## Rattus norvegicus Ehd2 (EH domain-containing protein 2) [Q4V8H8]

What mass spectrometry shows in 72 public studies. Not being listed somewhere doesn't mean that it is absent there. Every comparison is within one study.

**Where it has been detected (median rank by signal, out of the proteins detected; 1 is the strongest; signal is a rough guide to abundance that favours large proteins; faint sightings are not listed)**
  lung — #68 of 5100 (3 studies, 27 to 130)
  left atrium — #200 of 5600 (1 study)
  right atrium — #200 of 5700 (1 study)
  left ventricle — #210 of 5400 (1 study)
  colon — #130 of 1800 (1 study)
  heart ventricle — #150 of 2100 (1 study)
  cardiomyocyte-neuron co-culture — #180 of 2500 (1 study)
  right ventricle — #240 of 3200 (2 studies, 210 to 280)
  bone marrow mesenchymal stromal cells — #390 of 7300 (1 study)
  heart left ventricle — #280 of 3300 (5 studies, 250 to 480)
  C6 cells — #210 of 1300 (1 study)
  heart — #270 of 2100 (14 studies, middle half 210 to 320)
  biotube graft — #250 of 1600 (1 study)
  plantaris muscle — #250 of 1100 (1 study)
  skeletal muscle — #410 of 2600 (2 studies, 390 to 420)
  submandibular gland — #570 of 4700 (1 study)
  muscle — #350 of 1400 (1 study)
  prostate — #580 of 3900 (1 study)
  astrocytes — #510 of 2200 (2 studies, 250 to 770)
  trigeminal ganglion — #800 of 4800 (1 study)
  glomerulus — #1000 of 6200 (1 study)
  ovary — #730 of 2400 (1 study)
  neurointermediate lobe of pituitary — #1300 of 7400 (2 studies, 1000 to 1600)
  kidney tubules — #1300 of 5900 (1 study)
  cochlea — #770 of 2000 (1 study)
  tibialis anterior muscle — #440 of 640 (1 study)
  spleen — #900 of 2600 (1 study)
  spinal cord — #1400 of 6200 (3 studies, 1300 to 2000)
  bronchoalveolar lavage fluid — #680 of 1100 (1 study)
  cardiac fibroblasts — #1100 of 2800 (1 study)
  cardiomyocytes — #1300 of 3500 (4 studies, 880 to 2100)
  kidney — #1400 of 4000 (6 studies, 1300 to 1700)
  Sertoli cells — #1600 of 4400 (1 study)
  thymus — #1700 of 3800 (1 study)
  testis — #1500 of 3000 (4 studies, 900 to 1800)
  lateral septum — #1700 of 3800 (1 study)
  liver — #2100 of 4400 (4 studies, 1200 to 2800)
  frontal cortex — #2300 of 4800 (1 study)
  atrial cardiomyocytes — #2200 of 4400 (1 study)
  brain — #2100 of 3900 (3 studies, 1700 to 2100)
  cerebellar white matter — #2500 of 4900 (1 study)
  cerebellum molecular layer — #2700 of 5100 (1 study)
  hippocampus — #3600 of 8500 (2 studies, 3300 to 3800)
  cerebral cortex — #2500 of 3900 (1 study)
  spermatids — #2900 of 4200 (1 study)

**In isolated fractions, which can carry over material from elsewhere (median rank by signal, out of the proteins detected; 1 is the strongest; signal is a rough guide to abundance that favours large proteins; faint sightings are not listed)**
  precision-cut lung slices, culture medium — #58 of 220 (1 study)
  heart, mitochondria — #170 of 790 (1 study)
  right ventricle, mitochondria — #320 of 2500 (1 study)
  L6 myoblasts, membranes — #780 of 6200 (1 study)
  liver, microsomes — #1500 of 5400 (1 study)

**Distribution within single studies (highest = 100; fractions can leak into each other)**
  lung 100, heart 35, skeletal muscle 24, testis 8, down to brain 3
  lung 100, skeletal muscle 34, kidney 7, testis 6
  microvascular fragment spheroids 100, tumor cell spheroids 49, angiotumoroids 47

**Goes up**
  hippocampus of 8.5-month-old male rats | NHE6 knockout vs wild type | 1.4x (n=7)
  neonatal rat ventricular myocytes in culture | Tbx18 transduction vs GFP transduction | 2x (n=5)

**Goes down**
  angiotumoroids of primary rat breast tumor cells co-cultured with adipose-derived microvascular fragments in low-attachment culture vs spheroids of rat adipose-derived microvascular fragments grown in low-attachment culture | angiotumoroid (tumor cells plus microvascular fragments) vs microvascular fragment spheroid | 2.1x (n=4)
  colon tissue of rats | TNBS-induced ulcerative colitis vs untreated control | 1.7x (n=3)
  primary cells from DMBA-induced mammary tumours of female Wistar rats, expanded in culture | 3D spheroid culture vs 2D monolayer culture | 2.7x (n=5)

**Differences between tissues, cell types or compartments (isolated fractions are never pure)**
  Rattus norvegicus | C6 glioma cells vs astrocytes | 2x lower (n=11)
  Rattus norvegicus | cardiac fibroblasts vs cardiomyocytes | 1.7x higher (n=3)
  Rattus norvegicus | kidney vs lung | 22x lower (n=8, technical repeats)
  Rattus norvegicus | lung vs kidney | 14x higher (n=4)
  Rattus norvegicus | leg muscle vs kidney | 5.6x higher (n=4)